Mus musculus Mfsd12 Major facilitator superfamily domain-containing protein 12 [Q3U481]

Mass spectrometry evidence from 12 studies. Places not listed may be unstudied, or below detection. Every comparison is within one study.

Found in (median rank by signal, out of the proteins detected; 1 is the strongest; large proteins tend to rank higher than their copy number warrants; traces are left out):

osteoclasts | #2200 of 3400 (1 study)
bone marrow-derived macrophages | #3300 of 6300 (2 studies, 2600 to 4000)
cultured microglia | #4200 of 7000 (1 study)
IMG microglial cells | #4500 of 7700 (2 studies, 4300 to 4600)
BV-2 cells | #4600 of 8100 (1 study)
gonadal white adipocytes | #5200 of 7600 (1 study)
visceral adipose tissue | #5700 of 8700 (1 study)

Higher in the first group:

liver of mice | CDAHFD vs regular chow | 1.5-fold (n=6)
CD11b-positive microglia isolated from cerebrum of mice | APP NL-G-F knock-in vs wild type, 6 months old | 5.8-fold (n=3)
CD11b-positive microglia isolated from cerebrum of mice | APP NL-G-F knock-in vs wild type, 12 months old | 6.8-fold (n=3)

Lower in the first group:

Hoxb8-immortalized myeloid progenitors from C57BL/6 mice differentiated into macrophages in culture | CCDC134 knockout vs control sgRen | 1.6-fold (n=4)

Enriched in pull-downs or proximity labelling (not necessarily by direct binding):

anti-HA pull-downs from immortalized mouse embryonic fibroblasts | LysoTag lysosome IP vs mock IP, wild-type VPS35 | quantified only in WT lysosome IP (n=6)
anti-HA pull-downs from immortalized mouse embryonic fibroblasts | LysoTag lysosome IP vs mock IP, VPS35 D620N | quantified only in D620N lysosome IP (n=6)
anti-HA pull-downs from homozygous VPS35 D620N knock-in mouse embryonic fibroblasts | LysoTag lysosome IP vs mock IP | quantified only in DMSO lysosome IP (n=6)